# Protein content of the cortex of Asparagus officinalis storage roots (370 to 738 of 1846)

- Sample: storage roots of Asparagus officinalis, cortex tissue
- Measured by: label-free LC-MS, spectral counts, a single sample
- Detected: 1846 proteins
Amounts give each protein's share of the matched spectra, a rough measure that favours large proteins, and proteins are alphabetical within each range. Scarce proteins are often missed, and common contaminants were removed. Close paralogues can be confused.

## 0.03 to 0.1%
citrate synthase, glyoxysomal-like (1150668584); D-amino-acid transaminase, chloroplastic-like isoform X1 (1150668625); glutathione S-transferase 3-like (1150668763); glutathione S-transferase 3-like (1150668770); cytochrome b5-like (1150668999); 2-dehydro-3-deoxyphosphooctonate aldolase (1150669041); 26S proteasome non-ATPase regulatory subunit 8 homolog A (1150669587); polyadenylate-binding protein 2-like (1150670309); probable carboxylesterase 3 (1150670704).
cytochrome P450 71A1-like (1150670766); putrescine hydroxycinnamoyltransferase 1-like (1150672523); heterogeneous nuclear ribonucleoprotein 1-like (1150672888); aspartic proteinase oryzasin-1-like (1150672949); dehydrin Rab15-like (1150673209); cell division cycle protein 48 homolog (1150673339); hydroxyphenylpyruvate reductase-like (1150673861); eukaryotic translation initiation factor 3 subunit D-like, partial (1150674841); cytochrome P450 71A1-like (1150675556).
histone deacetylase HDT2-like (1150675701); ubiquitin fusion degradation protein 1 homolog (1150675707); oryzain alpha chain-like (1150675970); ADP,ATP carrier protein 1, mitochondrial-like (1150676193); profilin (1150676317); 60S ribosomal protein L28-1-like (1150676342); 26S protease regulatory subunit S10B homolog B (1150676489); uncharacterized protein LOC109847790 (1150676516); reticulon-like protein B4 (1150676534).
ubiquitin-conjugating enzyme E2 36 (1150676663); aspartate aminotransferase, cytoplasmic (1150676686); eukaryotic translation initiation factor 2 subunit alpha homolog (1150676739); nucleoside diphosphate kinase 3-like (1150676757); peptidyl-prolyl cis-trans isomerase CYP19-3-like isoform X2 (1150677217); probable voltage-gated potassium channel subunit beta (1150677314); heterogeneous nuclear ribonucleoprotein 1-like (1150677408); malate dehydrogenase, cytoplasmic-like (1150677564); probable aquaporin PIP1-2 (1150677634).
coatomer subunit beta-1-like isoform X2 (1150677731); pyruvate kinase, cytosolic isozyme (1150677770); 40S ribosomal protein S20-1-like (1150678404); ras-related protein RABB1c isoform X1 (1150678524); 60S ribosomal protein L11-like (1150678808); aspartate aminotransferase, mitochondrial (1150678814); 6(G)-fructosyltransferase-like (1150678932); sorbitol dehydrogenase (1150679042); uncharacterized protein LOC109825892 (1150679351).
uncharacterized protein LOC109826129 (1150679414); RGG repeats nuclear RNA binding protein A-like (1150679530); aminopeptidase M1-like (1150679867); protein DJ-1 homolog B isoform X2 (1150680346); phospholipase D alpha 1 (1150680406); ornithine carbamoyltransferase, chloroplastic (1150680621); universal stress protein A-like protein isoform X1 (1150680759); 2-hydroxyacyl-CoA lyase (1150681176); proteasome subunit alpha type-4-like (1150681239).
B-cell receptor-associated protein 31-like isoform X1 (1150681439); 18.1 kDa class I heat shock protein-like (1150681510); uncharacterized protein LOC109829216 (1150681536); 22.0 kDa class IV heat shock protein-like (1150681813); 60S ribosomal protein L35a-1-like (1150682520); uncharacterized protein LOC109829822 (1150682584); UDP-glucuronic acid decarboxylase 6-like (1150682782); histone H2B.11-like (1150682802); histone H2A-like (1150682824).
actin-like (1150682839); eukaryotic translation initiation factor 3 subunit B-like (1150683459); uncharacterized protein LOC109830217 (1150683658); protein disulfide isomerase-like 5-2 (1150683994); fatty acid amide hydrolase-like (1150684085); monodehydroascorbate reductase-like (1150684240); 26S proteasome non-ATPase regulatory subunit 6 (1150684433); nuclear transport factor 2-like (1150684691); HVA22-like protein e (1150684730).
pyruvate dehydrogenase E1 component subunit beta-1, mitochondrial (1150684807); lysine--tRNA ligase (1150684879); dihydrolipoyl dehydrogenase 1, mitochondrial-like (1150686341); serine hydroxymethyltransferase 4-like (1150686491); long chain acyl-CoA synthetase 6, peroxisomal-like (1150686694); bifunctional 3-dehydroquinate dehydratase/shikimate dehydrogenase, chloroplastic-like (1150687207); acyl-CoA-binding domain-containing protein 4-like (1150687308); stress-related protein-like isoform X1 (1150687356); glyoxysomal fatty acid beta-oxidation multifunctional protein MFP-a-like isoform X2 (1150687428).
proline--tRNA ligase, cytoplasmic isoform X1 (1150687701); cathepsin B-like (1150687774); protein YLS3-like (1150688079); 60S ribosomal protein L34-like (1150688798); eukaryotic translation initiation factor 3 subunit I-like (1150689320); eukaryotic translation initiation factor 3 subunit C (1150689354); 26S proteasome non-ATPase regulatory subunit 1 homolog A-like (1150689532); glucose-6-phosphate isomerase 1, chloroplastic (1150689649); chorismate synthase, chloroplastic-like (1150689653).
patatin-like protein 2 isoform X1 (1150689744); glutamate dehydrogenase 1, mitochondrial (1150690093); pyruvate kinase isozyme A, chloroplastic (1150690249); tryptophan synthase alpha chain-like isoform X1 (1150690279); 40S ribosomal protein S15-like isoform X2 (1150690316); thiosulfate/3-mercaptopyruvate sulfurtransferase 2-like (1150690421); cysteine desulfurase, mitochondrial (1150690701); probable histone H2A.3 (1150691090); tryptophan synthase beta chain 1 (1150691172).
uncharacterized protein LOC109833371 (1150691259); squalene synthase-like (1150691265); metacaspase-4-like (1150691386); dolichyl-diphosphooligosaccharide--protein glycosyltransferase 48 kDa subunit-like isoform X3 (1150691421); putative 3,4-dihydroxy-2-butanone kinase isoform X1 (1150691688); peroxidase N-like (1150691782); probable inactive receptor kinase At1g48480 (1150692448); coatomer subunit alpha-1-like (1150692454); 40S ribosomal protein S2-2-like (1150692553).
methylmalonate-semialdehyde dehydrogenase [acylating], mitochondrial-like (1150692594); alanine--glyoxylate aminotransferase 2 homolog 1, mitochondrial, partial (1150692810); 14-3-3 protein 7-like (1150692998); carbamoyl-phosphate synthase large chain, chloroplastic (1150693170); vesicle-fusing ATPase-like (1150693172); ATP synthase subunit gamma, mitochondrial-like (1150693312); transmembrane protein 184C-like (1150693629); thiamine thiazole synthase 1, chloroplastic-like (1150694907); aspartyl protease 25-like (1150695399).
uncharacterized protein PHLOEM PROTEIN 2-LIKE A4-like (1150696014); N-alpha-acetyltransferase 15, NatA auxiliary subunit, partial (1150696263); protein ROOT HAIR DEFECTIVE 3-like (1150696299); transmembrane 9 superfamily member 7-like (1150696303); hypersensitive-induced response protein 1 (1150696490); cytochrome c oxidase subunit 5b-1, mitochondrial-like (1150696560); 26S protease regulatory subunit 6A homolog (1150696654); glycerol kinase (1150696740); cysteine synthase isoform X1 (1150696878).
probable aquaporin PIP2-2 (1150697669); alkane hydroxylase MAH1-like (1150698057); superoxide dismutase (1150698272); nucleoside diphosphate kinase 2, chloroplastic (1150698791); diphosphomevalonate decarboxylase MVD2, peroxisomal-like (1150698995); ferredoxin, root R-B2-like (1150699019); luminal-binding protein 5 (1150699208); elicitor-responsive protein 3-like (1150699214); membrane steroid-binding protein 2-like (1150699230).
NAD-dependent malic enzyme 59 kDa isoform, mitochondrial (1150699251); tubulin beta-2 chain-like (1150699534); 40S ribosomal protein S20-2-like (1150699897); subtilisin-like protease SBT3.8 isoform X1 (1150699915); pyruvate dehydrogenase E1 component subunit alpha-3, chloroplastic (1150699921); tubulin beta chain-like (1150700019); probable glutathione S-transferase (1150700069); ATP synthase subunit delta', mitochondrial-like, partial (1150700100); ribulose-phosphate 3-epimerase, cytoplasmic isoform-like (1150700257).
binding partner of ACD11 1-like isoform X1 (1150700431); 60S ribosomal protein L7a-1-like (1150700609); chaperone protein ClpC1, chloroplastic (1150700704); eukaryotic translation initiation factor 5B-like (1150700762); UMP-CMP kinase 3-like (1150701038); 60S ribosomal protein L5 (1150701293); dihydrolipoyllysine-residue acetyltransferase component 3 of pyruvate dehydrogenase complex, mitochondrial-like (1150701447); UPF0160 protein-like (1150701548); 60S ribosomal protein L32-1-like (1150701573).
uncharacterized protein LOC109837721 (1150701766); fasciclin-like arabinogalactan protein 8 (1150702371); uncharacterized protein LOC109838014 (1150702654); histone H3.2-like, partial (1150703327); protein transport protein SEC23-like (1150703705); elongation factor 1-alpha-like (1150704685); uncharacterized protein LOC109839225 (1150705011); ubiquitin carboxyl-terminal hydrolase 3-like (1150705445); bifunctional aspartate aminotransferase and glutamate/aspartate-prephenate aminotransferase isoform X1 (1150705641).
phosphoenolpyruvate carboxylase 2 (1150706382); protein PHLOEM PROTEIN 2-LIKE A1-like (1150706394); sucrose synthase 2-like (1150707110); enhancer of mRNA-decapping protein 4-like (1150707192); arginine--tRNA ligase, cytoplasmic-like (1150707368); putative glucose-6-phosphate 1-epimerase (1150707925); ribulose bisphosphate carboxylase small chain clone 512-like (1150707981); hexokinase-2-like (1150708516); V-type proton ATPase subunit E-like (1150708566).
40S ribosomal protein S8-like (1150708679); ketol-acid reductoisomerase, chloroplastic-like (1150708707); cytosolic isocitrate dehydrogenase (1150708840); glutamate synthase 1 (1150708863); plastidial pyruvate kinase 2 (1150708907); vacuolar-processing enzyme-like (1150709025); ras-related protein RIC1 (1150709041); RGG repeats nuclear RNA binding protein A-like (1150709108); fumarylacetoacetase-like (1150709360).
proteasome subunit beta type-7-A-like (1150709475); pyrophosphate--fructose 6-phosphate 1-phosphotransferase subunit alpha-like isoform X2 (1150709530); uncharacterized protein LOC109841023 (1150709617); enolase 1, chloroplastic (1150709625); uncharacterized protein LOC109841028 (1150709629); dynamin-2A-like (1150709689); oryzain alpha chain-like (1150709877); probable sucrose-phosphate synthase 1 (1150709971); proteasome subunit beta type-6 (1150709973).
60S ribosomal protein L23 (1150710208); GTP-binding nuclear protein Ran-2 (1150710224); 3-oxo-Delta(4,5)-steroid 5-beta-reductase-like (1150710314); plasma membrane ATPase (1150710488); villin-5-like isoform X1 (1150710518); 60S ribosomal protein L13-1-like (1150710719); aspartyl protease AED1-like (1150711197); uncharacterized protein At5g39570-like (1150712158); coatomer subunit delta-1-like (1150712630).
probable NADH dehydrogenase [ubiquinone] 1 alpha subcomplex subunit 5, mitochondrial (1150712749); zingipain-2-like isoform X1 (1150713065); superoxide dismutase (1150713619); annexin D4-like (1150714144); heat shock protein 90-5, chloroplastic (1150714246); adenylate kinase 4-like (1150714388); indole-3-glycerol phosphate synthase, chloroplastic-like (1150714700); probable steroid-binding protein 3 (1150714840); probable aldehyde dehydrogenase, partial (1150714862).
uncharacterized protein LOC109843561 (1150714892); phytepsin-like isoform X1 (1150714932); cysteine protease XCP1-like (1150715116); thioredoxin reductase NTRB-like (1150715194); uncharacterized protein LOC109843720 (1150715253); phosphoserine aminotransferase 2, chloroplastic-like (1150715695); putrescine hydroxycinnamoyltransferase 1-like (1150715986); organellar oligopeptidase A, chloroplastic/mitochondrial-like (1150716018); 3-deoxy-manno-octulosonate cytidylyltransferase, mitochondrial-like (1150716090).
60S ribosomal protein L18-2-like (1150716105); proteasome subunit alpha type-1-A-like (1150716117); proteasome subunit alpha type-6 (1150716587); T-complex protein 1 subunit alpha (1150716604); CSC1-like protein ERD4 (1150716769); ubiquitin receptor RAD23d-like (1150716849); 8-hydroxygeraniol dehydrogenase-like (1150717025); glutamine synthetase nodule isozyme-like (1150717089); oryzain gamma chain-like (1150717299).
NADH dehydrogenase [ubiquinone] 1 alpha subcomplex subunit 13-B-like (1150718031); ras-related protein RABA1f-like (1150718129); peroxidase 30-like (1150718174); eukaryotic translation initiation factor 3 subunit G-B-like isoform X1 (1150718361); ornithine aminotransferase, mitochondrial (1150718365); 40S ribosomal protein S24-1-like (1150719077); quinone oxidoreductase PIG3-like (1150719366); glycine cleavage system H protein 2, mitochondrial-like (1150719561); tubulin alpha-3 chain (1150719592).
NADH dehydrogenase [ubiquinone] flavoprotein 1, mitochondrial (1150719877); heat shock 70 kDa protein 15-like isoform X1 (1150721391); fumarate hydratase 1, mitochondrial (1150721605); cell division cycle protein 48 homolog (1150722186); T-complex protein 1 subunit delta (1150722714); phosphoinositide phospholipase C 4-like (1150723069); desiccation-related protein PCC13-62-like (1150723498); methyl-CpG-binding domain-containing protein 10-like (1150723781); heat shock protein 90-6, mitochondrial-like (1150724181).
uncharacterized protein LOC109848173 (1150724638); actin-depolymerizing factor 7-like isoform X1 (1150724715); triosephosphate isomerase, cytosolic (1150724791); dolichyl-diphosphooligosaccharide--protein glycosyltransferase subunit 1A (1150724905); eukaryotic translation initiation factor 2 subunit gamma-like (1150724946); V-type proton ATPase subunit D (1150725083); dolichyl-diphosphooligosaccharide--protein glycosyltransferase subunit STT3B (1150725138); importin subunit alpha-1a-like (1150725232); farnesyl pyrophosphate synthase 1-like (1150725281).
alcohol dehydrogenase class-3 (1150725423); clathrin heavy chain 1-like isoform X2 (1150725682); UDP-glucuronic acid decarboxylase 6-like (1150725927); proteasome subunit alpha type-5 isoform X3 (1150726005); tubulin alpha-3 chain-like (1150726320); heat shock cognate 70 kDa protein 2-like (1150726430); spermidine synthase 1 (1150726553); transmembrane emp24 domain-containing protein p24delta9-like (1150726652); elongation factor 1-beta-like (1150726774).
phosphomannomutase (1150726786); S-formylglutathione hydrolase-like isoform X1 (1150726860); chorismate mutase 1, chloroplastic-like (1150727003); uridine 5'-monophosphate synthase (1150727142); ferredoxin-dependent glutamate synthase, chloroplastic-like (1150727189); 60S ribosomal protein L10-like (1150727269); legumin B-like (1150727495); uncharacterized protein LOC109849303 isoform X1 (1150727770); 60S ribosomal protein L22-2-like (1150727774).
adenine phosphoribosyltransferase 1-like (1150727800); NADH dehydrogenase [ubiquinone] 1 alpha subcomplex subunit 9, mitochondrial (1150727876); 40S ribosomal protein S23 (1150727983); 40S ribosomal protein S18 (1150728016); gamma carbonic anhydrase 1, mitochondrial-like (1150728128); proteasome subunit beta type-4 (1150728531); protein BOBBER 1-like (1150729428); uncharacterized protein LOC109850149 (1150729771); clavaminate synthase-like protein At3g21360 (1150730145).
tubulin beta-8 chain-like (1150730351); ubiquitin-activating enzyme E1 2-like (1150730727); mannose-specific lectin-like (1150731287); mannose-specific lectin-like (1150731289); 2'-deoxymugineic-acid 2'-dioxygenase-like (1150731679); probable Xaa-Pro aminopeptidase P (1150732468); monocopper oxidase-like protein SKU5 (1150732534); probable LL-diaminopimelate aminotransferase, chloroplastic (1150732546); NADP-dependent glyceraldehyde-3-phosphate dehydrogenase (1150732878).
sulfite reductase [ferredoxin], chloroplastic-like (1150733052); T-complex protein 1 subunit epsilon-like (1150733106); actin-depolymerizing factor 7-like (1150733290); aspartate aminotransferase, chloroplastic isoform X1 (1150733529); elongation factor 1-delta-like (1150733652); T-complex protein 1 subunit zeta 1 (1150733927); adenylate kinase 4 (1150733979); probable mitochondrial-processing peptidase subunit beta, mitochondrial (1150733991); CAP-Gly domain-containing linker protein 1 (1150734003).
obg-like ATPase 1 (1150734012); T-complex protein 1 subunit eta-like (1150734306); ubiquitin-conjugating enzyme E2 variant 1C (1150734367); aldehyde dehydrogenase family 2 member C4-like (1150734398); calreticulin-like (1150734657); 40S ribosomal protein S12-like (1150734775); 60S ribosomal protein L24 (1150734811); galactokinase (1150734913); probable cellulose synthase A catalytic subunit 8 (1150735339).
cinnamoyl-CoA reductase 1-like (1150735533); proteasome subunit alpha type-3-like (1150735704); 3-hydroxyisobutyryl-CoA hydrolase-like protein 3, mitochondrial (1150735741); citrate synthase 4, mitochondrial-like (1150735858); tropinone reductase homolog At2g29290-like (1150735930); non-specific lipid-transfer protein 1-like (1150735965); TPR repeat-containing thioredoxin TDX isoform X1 (1150736050); histone H2B.11-like (1150736128); activator of 90 kDa heat shock protein ATPase homolog (1150736540).
proteasome subunit alpha type-2-A (1150736575); 3-oxoacyl-[acyl-carrier-protein] reductase 4-like (1150736584); NADH dehydrogenase [ubiquinone] flavoprotein 2, mitochondrial (1150736661); 7-deoxyloganetin glucosyltransferase-like (1150736900); 14-3-3-like protein isoform X1 (1150736976); mitochondrial outer membrane protein porin 1-like (1150737286); non-specific lipid-transfer protein 1-like (1150737344); caffeic acid 3-O-methyltransferase-like (1150739025); leukotriene A-4 hydrolase homolog (1150739066).
26S protease regulatory subunit 6B homolog (1150739595); probable linoleate 9S-lipoxygenase 5 (1150739810); universal stress protein PHOS32-like (1150739880); stress-response A/B barrel domain-containing protein HS1-like (1150740020); coatomer subunit beta'-2-like isoform X1 (1150740255); 26S proteasome non-ATPase regulatory subunit 7 homolog A (1150741123); peroxisomal acyl-coenzyme A oxidase 1-like (1150741480); acylamino-acid-releasing enzyme 1-like isoform X1 (1150741585); mitochondrial outer membrane protein porin 5-like (1150741635).
uncharacterized oxidoreductase At4g09670-like (1150742406); photosynthetic NDH subunit of lumenal location 5, chloroplastic-like, partial (1150742436); elongation factor Tu, chloroplastic-like (1150743002); actin-7 (1150743025); E3 ubiquitin-protein ligase UPL1-like (1150743290); very-long-chain 3-oxoacyl-CoA reductase 1-like (1150743351); leucine--tRNA ligase, cytoplasmic (1150743363); nicalin (1150743591); probable 26S proteasome non-ATPase regulatory subunit 3 (1150743626).
methylthioribose-1-phosphate isomerase (1150743679); isocitrate dehydrogenase (1150744632); soluble inorganic pyrophosphatase (1150745379); glutathione transferase GST 23-like (1150745665); uncharacterized protein LOC109824828 (1150745836); V-type proton ATPase subunit a2-like (1150746053); membrane steroid-binding protein 1-like (1150746122); dynamin-related protein 1E-like (1150746278); transketolase, chloroplastic-like isoform X1 (1150746763).
NAD-dependent malic enzyme 62 kDa isoform, mitochondrial (1150746767); FAM10 family protein At4g22670 (1150746793); remorin-like (1150746805); L-ascorbate oxidase homolog (1150746809); trans-resveratrol di-O-methyltransferase-like (1150746958); trans-resveratrol di-O-methyltransferase-like (1150747024); uncharacterized protein LOC109825390 (1150747380); nucleoside diphosphate kinase 1 (1150747594); late embryogenesis abundant protein D-29-like (1150747828).
dihydrolipoyllysine-residue acetyltransferase component 2 of pyruvate dehydrogenase complex, mitochondrial-like isoform X1 (1150747847); tubulin beta-2 chain (1150748264); uncharacterized protein At2g27730, mitochondrial (1150748727); glutathione S-transferase F10-like (1150748888); phenylalanine ammonia-lyase-like (1150748927); uncharacterized protein LOC109826187 (1150749269); acyl-CoA-binding protein-like (1150749373); 26S proteasome non-ATPase regulatory subunit 2 homolog A-like (1150749433); subtilisin-like protease SBT1.7 (1150749764).